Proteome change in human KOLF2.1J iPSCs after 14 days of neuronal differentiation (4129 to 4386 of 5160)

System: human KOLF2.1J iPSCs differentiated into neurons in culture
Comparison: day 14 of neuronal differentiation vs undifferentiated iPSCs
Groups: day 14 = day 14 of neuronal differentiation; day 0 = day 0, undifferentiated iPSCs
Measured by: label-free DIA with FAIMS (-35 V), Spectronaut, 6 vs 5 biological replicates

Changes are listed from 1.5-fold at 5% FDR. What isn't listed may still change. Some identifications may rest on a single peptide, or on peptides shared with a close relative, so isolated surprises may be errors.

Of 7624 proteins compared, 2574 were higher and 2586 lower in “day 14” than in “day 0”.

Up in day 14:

| Gene name | Description | Fold change | Replicates agreeing | q |
| --- | --- | --- | --- | --- |
| VPS29 | Vacuolar protein sorting-associated protein 29 | 2x | 6/6 | 1e-10 |
| SH3RF1 | E3 ubiquitin-protein ligase SH3RF1 | 2x | 5/6 | 0.01 |
| MPC2 | Mitochondrial pyruvate carrier 2 | 2x | 6/6 | 0.002 |
| GTDC1 | tRNA-queuosine alpha-mannosyltransferase | 2x | 6/6 | 2e-06 |
| WDR48 | WD repeat-containing protein 48 | 2x | 6/6 | 6e-06 |
| COX7A2L | Cytochrome c oxidase subunit 7A2-like, mitochondrial | 2x | 6/6 | 4e-05 |
| SHARPIN | Sharpin | 2x | 6/6 | 0.02 |
| KATNA1 | Katanin p60 ATPase-containing subunit A1 | 2x | 6/6 | 8e-08 |
| LSM6 | U6 snRNA-associated Sm-like protein LSm6 | 2x | 6/6 | 8e-05 |
| ABRAXAS2 | BRISC complex subunit Abraxas 2 | 2x | 6/6 | 6e-09 |
| RPP21 |  | 2x | 6/6 | 4e-05 |
| ATP5MF | ATP synthase F(0) complex subunit f, mitochondrial | 2x | 6/6 | 3e-06 |
| NDUFA9 | NADH dehydrogenase [ubiquinone] 1 alpha subcomplex subunit 9, mitochondrial | 2x | 6/6 | 4e-08 |
| NCKAP5L | Nck-associated protein 5-like | 2x | 6/6 | 2e-06 |
| PRIM1 | DNA primase | 2x | 5/5 | 0.0003 |
| CAMK2D | Calcium/calmodulin-dependent protein kinase type II subunit delta | 2x | 6/6 | 5e-06 |
| LZTR1 | Leucine-zipper-like transcriptional regulator 1 | 2x | 6/6 | 9e-05 |
| IARS2 | Isoleucine--tRNA ligase, mitochondrial | 2x | 6/6 | 2e-05 |
| GALC | Galactocerebrosidase | 2x | 6/6 | 0.002 |
| ACADVL | Very long-chain specific acyl-CoA dehydrogenase, mitochondrial | 2x | 6/6 | 1e-09 |
| ARMH3 | Armadillo-like helical domain-containing protein 3 | 1.9x | 6/6 | 2e-08 |
| TUBGCP6 | Gamma-tubulin complex component 6 | 1.9x | 6/6 | 9e-06 |
| CFL1 | Cofilin-1 | 1.9x | 6/6 | 0.03 |
| TSC22D1 | TSC22 domain family protein 1 | 1.9x | 6/6 | 2e-08 |
| AUH | Methylglutaconyl-CoA hydratase, mitochondrial | 1.9x | 6/6 | 1e-08 |
| JAGN1 | Protein jagunal homolog 1 | 1.9x | 6/6 | 2e-07 |
| PCOLCE2 | Procollagen C-endopeptidase enhancer 2 | 1.9x | 6/6 | 0.001 |
| WIPI1 | WD repeat domain phosphoinositide-interacting protein 1 | 1.9x | 6/6 | 4e-06 |
| AP2B1 | AP-2 complex subunit beta | 1.9x | 6/6 | 4e-10 |
| TMEM200A | Transmembrane protein 200A | 1.9x | 6/6 | 0.007 |
| VCPIP1 | Deubiquitinating protein VCPIP1 | 1.9x | 6/6 | 2e-07 |
| FBXO2 | F-box only protein 2 | 1.9x | 6/6 | 0.0002 |
| NAV3 | Neuron navigator 3 | 1.9x | 6/6 | 0.0003 |
| SLC6A15 | Sodium-dependent neutral amino acid transporter B(0)AT2 | 1.9x | 6/6 | 0.002 |
| NUAK1 | NUAK family SNF1-like kinase 1 | 1.9x | 6/6 | 0.009 |
| LSS | Lanosterol synthase | 1.9x | 6/6 | 3e-10 |
| CISD1 | CDGSH iron-sulfur domain-containing protein 1 | 1.9x | 6/6 | 3e-07 |
| MEGF10 | Multiple epidermal growth factor-like domains protein 10 | 1.9x | 6/6 | 8e-05 |
| BLVRA | Biliverdin reductase A | 1.9x | 6/6 | 5e-11 |
| RAB1A | Ras-related protein Rab-1A | 1.9x | 6/6 | 3e-05 |
| TOM1 | Target of Myb1 membrane trafficking protein | 1.9x | 6/6 | 0.0002 |
| BPNT2 | Golgi-resident adenosine 3',5'-bisphosphate 3'-phosphatase | 1.9x | 6/6 | 4e-05 |
| CNP | 2',3'-cyclic-nucleotide 3'-phosphodiesterase | 1.9x | 6/6 | 3e-09 |
| MBD1 | Methyl-CpG-binding domain protein 1 | 1.9x | 6/6 | 2e-07 |
| DIP2A | Disco-interacting protein 2 homolog A | 1.9x | 6/6 | 2e-05 |
| RNF123 | E3 ubiquitin-protein ligase RNF123 | 1.9x | 6/6 | 6e-05 |
| PSMB5 | Proteasome subunit beta type-5 | 1.9x | 6/6 | 5e-07 |
| DDX25 | ATP-dependent RNA helicase DDX25 | 1.9x | 5/5 | 0.01 |
| DOLK | Dolichol kinase | 1.9x | 6/6 | 0.006 |
| GPCPD1 | Glycerophosphocholine phosphodiesterase GPCPD1 | 1.9x | 6/6 | 0.0002 |
| PTP4A2 | Protein tyrosine phosphatase type IVA 2 | 1.9x | 6/6 | 0.0009 |
| CUL2 | Cullin-2 | 1.9x | 6/6 | 5e-10 |
| PRDX1 | Peroxiredoxin-1 | 1.9x | 6/6 | 1e-07 |
| RNF7 | RING-box protein 2 | 1.9x | 6/6 | 5e-07 |
| RPS6KB1 | Ribosomal protein S6 kinase beta-1 | 1.9x | 6/6 | 1e-10 |
| RP2 | Protein XRP2 | 1.9x | 6/6 | 2e-05 |
| DAB2IP | Disabled homolog 2-interacting protein | 1.9x | 6/6 | 3e-09 |
| GPRASP2 | G-protein coupled receptor-associated sorting protein 2 | 1.9x | 6/6 | 4e-09 |
| CFAP20 | Cilia- and flagella-associated protein 20 | 1.9x | 6/6 | 1e-06 |
| CAMSAP3 | Calmodulin-regulated spectrin-associated protein 3 | 1.9x | 6/6 | 1e-08 |
| PMVK | Phosphomevalonate kinase | 1.9x | 6/6 | 7e-05 |
| MAPK1 | Mitogen-activated protein kinase 1 | 1.9x | 6/6 | 4e-09 |
| SOX11 | Transcription factor SOX-11 | 1.9x | 6/6 | 0.0001 |
| DAGLB | Diacylglycerol lipase-beta | 1.9x | 6/6 | 9e-08 |
| RAB23 | Ras-related protein Rab-23 | 1.9x | 6/6 | 4e-07 |
| FH | Fumarate hydratase, mitochondrial | 1.9x | 6/6 | 5e-10 |
| H3C1/H3-3A/H3-4/… | Histone H3.1 | 1.9x | 6/6 | 0.0007 |
| NUDT11 | Diphosphoinositol polyphosphate phosphohydrolase 3-beta | 1.9x | 6/6 | 0.0003 |
| PPM1H | Protein phosphatase 1H | 1.9x | 6/6 | 3e-08 |
| SMAP1 | Stromal membrane-associated protein 1 | 1.9x | 6/6 | 9e-10 |
| WASHC1/WASH3P/WASH2P | WASH complex subunit 1 | 1.9x | 6/6 | 4e-09 |
| SPHK2 | sphingosine kinase | 1.9x | 6/6 | 0.0007 |
| ZNF697 | Zinc finger protein 697 | 1.9x | 6/6 | 9e-05 |
| PTPA | Serine/threonine-protein phosphatase 2A activator | 1.9x | 6/6 | 4e-09 |
| BCORL1 | BCL-6 corepressor-like protein 1 | 1.9x | 5/5 | 0.004 |
| NAA80 | N-alpha-acetyltransferase 80 | 1.9x | 6/6 | 0.0008 |
| TRAPPC10 | Trafficking protein particle complex subunit 10 | 1.9x | 6/6 | 0.0005 |
| POLB | DNA polymerase beta | 1.9x | 6/6 | 2e-07 |
| EPN2 | Epsin-2 | 1.9x | 6/6 | 3e-05 |
| SPAG9 | C-Jun-amino-terminal kinase-interacting protein 4 | 1.9x | 6/6 | 9e-06 |
| KIF5B | Kinesin-1 heavy chain | 1.9x | 6/6 | 2e-10 |
| PSMD9 | 26S proteasome non-ATPase regulatory subunit 9 | 1.9x | 6/6 | 3e-07 |
| SMAD1 | Mothers against decapentaplegic homolog 1 | 1.9x | 6/6 | 3e-10 |
| PAK1 | Serine/threonine-protein kinase PAK 1 | 1.9x | 6/6 | 2e-09 |
| SCO2 | Protein SCO2 homolog, mitochondrial | 1.9x | 6/6 | 0.001 |
| SNIP1 | Smad nuclear-interacting protein 1 | 1.9x | 6/6 | 0.0004 |
| BDH1 | D-beta-hydroxybutyrate dehydrogenase, mitochondrial | 1.9x | 6/6 | 3e-05 |
| HIBADH | 3-hydroxyisobutyrate dehydrogenase, mitochondrial | 1.9x | 6/6 | 6e-08 |
| LZTS3 | Leucine zipper putative tumor suppressor 3 | 1.9x | 6/6 | 0.03 |
| VLDLR | Very low-density lipoprotein receptor | 1.9x | 4/4 | 0.03 |
| VPS16 | Vacuolar protein sorting-associated protein 16 homolog | 1.9x | 6/6 | 3e-08 |
| CLTC | Clathrin heavy chain 1 | 1.9x | 6/6 | 4e-10 |
| RAPGEF1 | Rap guanine nucleotide exchange factor 1 | 1.9x | 6/6 | 0.002 |
| PPIL3 | Peptidyl-prolyl cis-trans isomerase-like 3 | 1.9x | 6/6 | 3e-08 |
| NDUFA11 | NADH dehydrogenase [ubiquinone] 1 alpha subcomplex subunit 11 | 1.9x | 6/6 | 4e-05 |
| MAP1S | Microtubule-associated protein 1S | 1.9x | 6/6 | 4e-08 |
| OLFML2B | Olfactomedin-like protein 2B | 1.9x | 6/6 | 0.0006 |
| DLGAP1 | Disks large-associated protein 1 | 1.9x | 6/6 | 0.0002 |
| COQ6 | Ubiquinone biosynthesis monooxygenase COQ6, mitochondrial | 1.9x | 6/6 | 3e-07 |
| SLC39A10 | Zinc transporter ZIP10 | 1.9x | 6/6 | 2e-08 |
| MMUT | Methylmalonyl-CoA mutase, mitochondrial | 1.9x | 6/6 | 8e-10 |
| PPP2R5E | Serine/threonine-protein phosphatase 2A 56 kDa regulatory subunit epsilon isoform | 1.9x | 6/6 | 1e-08 |
| PANX1 | Pannexin-1 | 1.9x | 6/6 | 8e-05 |
| UBXN6 | UBX domain-containing protein 6 | 1.9x | 6/6 | 1e-07 |
| SH3BGRL | Adapter SH3BGRL | 1.9x | 6/6 | 7e-06 |
| ATL2 | Atlastin GTPase 2 | 1.9x | 6/6 | 1e-10 |
| ULBP3 | UL16-binding protein 3 | 1.9x | 6/6 | 0.02 |
| COX4I1 | Cytochrome c oxidase subunit 4 isoform 1, mitochondrial | 1.9x | 6/6 | 0.0002 |
| COPS7B | COP9 signalosome complex subunit 7b | 1.9x | 6/6 | 4e-09 |
| FNTB | Protein farnesyltransferase subunit beta | 1.9x | 6/6 | 0.0008 |
| UBTD1 | Ubiquitin domain-containing protein 1 | 1.9x | 6/6 | 0.04 |
| PHF21B | PHD finger protein 21B | 1.9x | 6/6 | 0.0006 |
| PTGR1 | Prostaglandin reductase 1 | 1.9x | 6/6 | 3e-08 |
| RTN4 |  | 1.9x | 6/6 | 0.03 |
| USP47 | Ubiquitin carboxyl-terminal hydrolase 47 | 1.9x | 6/6 | 2e-08 |
| TMED5 | Transmembrane emp24 domain-containing protein 5 | 1.9x | 6/6 | 0.001 |
| CDO1 | Cysteine dioxygenase type 1 | 1.9x | 6/6 | 0.0003 |
| ATP5PD | ATP synthase peripheral stalk subunit d, mitochondrial | 1.9x | 6/6 | 0.0008 |
| STAM2 | Signal transducing adapter molecule 2 | 1.9x | 6/6 | 0.0002 |
| MT-ND3 | NADH-ubiquinone oxidoreductase chain 3 | 1.9x | 6/6 | 0.0001 |
| SLC36A1 | Proton-coupled amino acid transporter 1 | 1.9x | 6/6 | 0.04 |
| CDKN1B | Cyclin-dependent kinase inhibitor 1B | 1.9x | 6/6 | 0.005 |
| USP46 | Ubiquitin carboxyl-terminal hydrolase 46 | 1.9x | 6/6 | 0.0002 |
| FIS1 | Mitochondrial fission 1 protein | 1.9x | 6/6 | 0.0001 |
| PICK1 | PRKCA-binding protein | 1.8x | 6/6 | 1e-08 |
| ZFP90 | Zinc finger protein 90 homolog | 1.8x | 6/6 | 0.03 |
| PITRM1 | Presequence protease, mitochondrial | 1.8x | 6/6 | 2e-09 |
| RABGEF1 | Rab5 GDP/GTP exchange factor | 1.8x | 6/6 | 1e-06 |
| ANKS1A | Ankyrin repeat and SAM domain-containing protein 1A | 1.8x | 6/6 | 9e-07 |

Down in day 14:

| Symbol | Name | Fold change | Replicates agreeing | q |
| --- | --- | --- | --- | --- |
| PARVA | Alpha-parvin | 1.9x | 6/6 | 2e-06 |
| SYNJ2BP | Synaptojanin-2-binding protein | 1.9x | 5/5 | 0.005 |
| PET100 | Protein PET100 homolog, mitochondrial | 1.9x | 6/6 | 0.003 |
| SART1 | U4/U6.U5 tri-snRNP-associated protein 1 | 1.9x | 6/6 | 6e-10 |
| TACO1 | Translational activator of cytochrome c oxidase 1 | 1.9x | 6/6 | 0.0007 |
| AIMP1 | Aminoacyl tRNA synthase complex-interacting multifunctional protein 1 | 1.9x | 6/6 | 2e-07 |
| JPT2 | Jupiter microtubule associated homolog 2 | 1.9x | 6/6 | 0.0006 |
| ARID2 | AT-rich interactive domain-containing protein 2 | 1.9x | 5/5 | 0.03 |
| SELENOH | Selenoprotein H | 1.9x | 6/6 | 0.01 |
| MED24 | Mediator of RNA polymerase II transcription subunit 24 | 1.9x | 6/6 | 3e-08 |
| DHX15 | ATP-dependent RNA helicase DHX15 | 1.9x | 6/6 | 1e-07 |
| TOR1B | Torsin-1B | 1.9x | 6/6 | 0.0003 |
| CLIC4 | Chloride intracellular channel protein 4 | 1.9x | 6/6 | 2e-09 |
| HNRNPAB | Heterogeneous nuclear ribonucleoprotein A/B | 1.9x | 6/6 | 3e-05 |
| EIF3B | Eukaryotic translation initiation factor 3 subunit B | 1.9x | 6/6 | 4e-10 |
| PRCP | Lysosomal Pro-X carboxypeptidase | 1.8x | 6/6 | 0.0007 |
| RBM45 | RNA-binding protein 45 | 1.8x | 6/6 | 0.006 |
| CEP76 | Centrosomal protein of 76 kDa | 1.8x | 3/3 | 0.02 |
| NUP43 | Nucleoporin Nup43 | 1.8x | 6/6 | 1e-08 |
| LARS1 | Leucine--tRNA ligase, cytoplasmic | 1.8x | 6/6 | 1e-08 |
| FHDC1 | FH2 domain-containing protein 1 | 1.8x | 6/6 | 0.0008 |
| VIRMA | Protein virilizer homolog | 1.8x | 6/6 | 1e-07 |
| EIF2S2 | Eukaryotic translation initiation factor 2 subunit 2 | 1.8x | 6/6 | 8e-10 |
| ISY1 | Pre-mRNA-splicing factor ISY1 homolog | 1.8x | 6/6 | 7e-06 |
| CLU | Clusterin | 1.8x | 5/5 | 0.002 |
| ACTN1 | Alpha-actinin-1 | 1.8x | 6/6 | 5e-09 |
| LRCH3 | DISP complex protein LRCH3 | 1.8x | 6/6 | 1e-05 |
| EIF3G | Eukaryotic translation initiation factor 3 subunit G | 1.8x | 6/6 | 0.0006 |
| SMARCA5 | SWI/SNF-related matrix-associated actin-dependent regulator of chromatin subfamily A member 5 | 1.8x | 6/6 | 1e-06 |
| XPC | DNA repair protein complementing XP-C cells | 1.8x | 6/6 | 2e-07 |
| NAMPT | Nicotinamide phosphoribosyltransferase | 1.8x | 6/6 | 6e-09 |
| RNF169 | E3 ubiquitin-protein ligase RNF169 | 1.8x | 6/6 | 0.0009 |
| PBX1 | Pre-B-cell leukemia transcription factor 1 | 1.8x | 6/6 | 4e-07 |
| TIMM13 | Mitochondrial import inner membrane translocase subunit Tim13 | 1.8x | 5/6 | 0.01 |
| PAOX | Peroxisomal N(1)-acetyl-spermine/spermidine oxidase | 1.8x | 5/5 | 0.002 |
| PTRH2 | Peptidyl-tRNA hydrolase 2, mitochondrial | 1.8x | 6/6 | 0.001 |
| XRCC6 | X-ray repair cross-complementing protein 6 | 1.8x | 6/6 | 2e-09 |
| GLE1 | mRNA export factor GLE1 | 1.8x | 6/6 | 4e-06 |
| MEST | Mesoderm-specific transcript homolog protein | 1.8x | 5/6 | 0.02 |
| SAP18 | Histone deacetylase complex subunit SAP18 | 1.8x | 6/6 | 0.005 |
| KIRREL1 | Kin of IRRE-like protein 1 | 1.8x | 6/6 | 1e-07 |
| RACK1 | Small ribosomal subunit protein RACK1 | 1.8x | 6/6 | 4e-09 |
| ENDOG | Endonuclease G, mitochondrial | 1.8x | 6/6 | 0.002 |
| PKP4 | Plakophilin-4 | 1.8x | 6/6 | 2e-07 |
| SF3B1 | Splicing factor 3B subunit 1 | 1.8x | 6/6 | 1e-09 |
| KCTD18 | BTB/POZ domain-containing protein KCTD18 | 1.8x | 6/6 | 0.003 |
| ZMYND8 | Zinc finger MYND-type containing 8 | 1.8x | 6/6 | 6e-09 |
| NADSYN1 | Glutamine-dependent NAD(+) synthetase | 1.8x | 6/6 | 0.0006 |
| YPEL5 | Protein yippee-like 5 | 1.8x | 6/6 | 4e-05 |
| KIF14 | Kinesin-like protein KIF14 | 1.8x | 6/6 | 0.0008 |
| METTL13 | eEF1A lysine and N-terminal methyltransferase | 1.8x | 6/6 | 4e-07 |
| RBM6 | RNA-binding protein 6 | 1.8x | 6/6 | 1e-06 |
| NPC1 | NPC intracellular cholesterol transporter 1 | 1.8x | 6/6 | 5e-05 |
| GYG2 | Glycogenin-2 | 1.8x | 6/6 | 0.001 |
| ZKSCAN8 | Zinc finger protein with KRAB and SCAN domains 8 | 1.8x | 3/3 | 0.02 |
| PSMG3 | Proteasome assembly chaperone 3 | 1.8x | 6/6 | 0.0003 |
| ILK | Scaffold protein ILK | 1.8x | 6/6 | 3e-05 |
| RPS6KA4 | Ribosomal protein S6 kinase alpha-4 | 1.8x | 6/6 | 0.0007 |
| NUP93 | Nuclear pore complex protein Nup93 | 1.8x | 6/6 | 2e-10 |
| TPM4 | Tropomyosin alpha-4 chain | 1.8x | 6/6 | 5e-05 |
| UBAP2L | Ubiquitin associated protein 2 like | 1.8x | 6/6 | 1e-09 |
| RABAC1 | Prenylated Rab acceptor protein 1 | 1.8x | 6/6 | 7e-06 |
| DHRS4 | Dehydrogenase/reductase SDR family member 4 | 1.8x | 6/6 | 0.0002 |
| EIF5B | Eukaryotic translation initiation factor 5B | 1.8x | 6/6 | 7e-08 |
| SKP1 | S-phase kinase-associated protein 1 | 1.8x | 6/6 | 0.001 |
| ZRSR2P1/ZRSR2 | U2 small nuclear ribonucleoprotein auxiliary factor 35 kDa subunit-related protein 1 | 1.8x | 6/6 | 0.0008 |
| HS2ST1 | Heparan sulfate 2-O-sulfotransferase 1 | 1.8x | 6/6 | 3e-06 |
| KANSL3 | KAT8 regulatory NSL complex subunit 3 | 1.8x | 6/6 | 2e-05 |
| NUDT4 | Diphosphoinositol polyphosphate phosphohydrolase 2 | 1.8x | 6/6 | 0.0004 |
| PCMTD2 | Protein-L-isoaspartate O-methyltransferase domain-containing protein 2 | 1.8x | 6/6 | 0.001 |
| QARS1 | Glutamine--tRNA ligase | 1.8x | 6/6 | 1e-10 |
| SF3B3 | Splicing factor 3B subunit 3 | 1.8x | 6/6 | 4e-08 |
| RBM42 | RNA-binding protein 42 | 1.8x | 6/6 | 5e-08 |
| DCAF11 | DDB1- and CUL4-associated factor 11 | 1.8x | 6/6 | 8e-05 |
| TRMT2A | tRNA (uracil-5-)-methyltransferase homolog A | 1.8x | 6/6 | 1e-06 |
| RAD17 | Cell cycle checkpoint protein RAD17 | 1.8x | 6/6 | 6e-07 |
| SRSF5 | Serine/arginine-rich splicing factor 5 | 1.8x | 6/6 | 0.0002 |
| PRMT9 | Protein arginine N-methyltransferase 9 | 1.8x | 6/6 | 0.007 |
| CTNNA1 | Catenin alpha-1 | 1.8x | 6/6 | 4e-09 |
| MED16 | Mediator of RNA polymerase II transcription subunit 16 | 1.8x | 6/6 | 4e-08 |
| CEPT1 | Choline/ethanolaminephosphotransferase 1 | 1.8x | 6/6 | 5e-08 |
| ARFGAP3 | ADP-ribosylation factor GTPase-activating protein 3 | 1.8x | 6/6 | 0.0002 |
| ILF3 | Interleukin enhancer-binding factor 3 | 1.8x | 6/6 | 2e-08 |
| SRSF11 | Serine/arginine-rich splicing factor 11 | 1.8x | 6/6 | 6e-09 |
| CIC | Protein capicua homolog | 1.8x | 6/6 | 0.002 |
| DHX38 | Pre-mRNA-splicing factor ATP-dependent RNA helicase PRP16 | 1.8x | 6/6 | 1e-07 |
| B4GALT3 | Beta-1,4-galactosyltransferase 3 | 1.8x | 5/6 | 0.04 |
| PIH1D1 | PIH1 domain-containing protein 1 | 1.8x | 6/6 | 0.0003 |
| WASF2 | Actin-binding protein WASF2 | 1.8x | 6/6 | 7e-06 |
| SND1 | Staphylococcal nuclease domain-containing protein 1 | 1.8x | 6/6 | 9e-08 |
| SYMPK | Symplekin | 1.8x | 6/6 | 1e-06 |
| U2AF1 | Splicing factor U2AF 35 kDa subunit | 1.8x | 5/5 | 0.01 |
| SYF2 | Pre-mRNA-splicing factor SYF2 | 1.8x | 4/4 | 0.0003 |
| GEMIN5 | Gem-associated protein 5 | 1.8x | 6/6 | 8e-09 |
| CDK11B | Cyclin-dependent kinase 11B | 1.8x | 6/6 | 4e-09 |
| CDK5RAP3 | CDK5 regulatory subunit-associated protein 3 | 1.8x | 6/6 | 8e-06 |
| UST | Uronyl 2-sulfotransferase | 1.8x | 4/5 | 0.01 |
| CAAP1 | Caspase activity and apoptosis inhibitor 1 | 1.8x | 6/6 | 3e-05 |
| BIVM-ERCC5 | DNA excision repair protein ERCC-5 | 1.8x | 6/6 | 0.003 |
| FLVCR1 | Choline/ethanolamine transporter FLVCR1 | 1.8x | 6/6 | 0.0001 |
| SMC5 | Structural maintenance of chromosomes protein 5 | 1.8x | 6/6 | 7e-07 |
| GTF3C5 | General transcription factor 3C polypeptide 5 | 1.8x | 6/6 | 2e-08 |
| LUC7L | Putative RNA-binding protein Luc7-like 1 | 1.8x | 6/6 | 3e-05 |
| BET1L | BET1-like protein | 1.8x | 5/5 | 0.03 |
| TSPYL5 | Testis-specific Y-encoded-like protein 5 | 1.8x | 6/6 | 0.005 |
| WHR1 | Winged helix repair factor 1 | 1.8x | 6/6 | 0.001 |
| THOC3 | THO complex subunit 3 | 1.8x | 6/6 | 0.0002 |
| SF3B2 | Splicing factor 3B subunit 2 | 1.8x | 6/6 | 7e-07 |
| TOP1 | DNA topoisomerase 1 | 1.8x | 6/6 | 9e-08 |
| RBM33 | RNA-binding protein 33 | 1.8x | 6/6 | 8e-07 |
| ADI1 | Acireductone dioxygenase | 1.8x | 6/6 | 0.002 |
| SRP54 | Signal recognition particle subunit SRP54 | 1.8x | 6/6 | 5e-06 |
| MIB1 | E3 ubiquitin-protein ligase MIB1 | 1.8x | 6/6 | 0.004 |
| CRAMP1 | Protein cramped-like | 1.8x | 3/3 | 0.003 |
| IFNGR1 | Interferon gamma receptor 1 | 1.8x | 6/6 | 0.0002 |
| PATL1 | Protein PAT1 homolog 1 | 1.8x | 6/6 | 9e-06 |
| ARHGEF2 | Rho guanine nucleotide exchange factor 2 | 1.8x | 6/6 | 1e-08 |
| PHF5A | PHD finger-like domain-containing protein 5A | 1.8x | 6/6 | 3e-07 |
| SUZ12 | Polycomb protein SUZ12 | 1.8x | 6/6 | 3e-06 |
| RPP40 | Ribonuclease P protein subunit p40 | 1.8x | 6/6 | 4e-07 |
| HSF1 | Heat shock factor protein 1 | 1.8x | 6/6 | 6e-06 |
| SNX27 | Sorting nexin-27 | 1.8x | 6/6 | 0.0001 |
| MKKS | Alternative protein MKKS | 1.8x | 3/3 | 0.008 |
| RBM25 | RNA-binding protein 25 | 1.8x | 6/6 | 5e-08 |
| LCOR |  | 1.8x | 5/6 | 0.03 |
| AP5B1 | AP-5 complex subunit beta-1 | 1.8x | 4/4 | 0.0002 |
| WTAP | Pre-mRNA-splicing regulator WTAP | 1.8x | 6/6 | 0.002 |
| MPV17L2 | Mpv17-like protein 2 | 1.8x | 6/6 | 0.001 |
| NIPBL | Nipped-B-like protein | 1.8x | 6/6 | 6e-06 |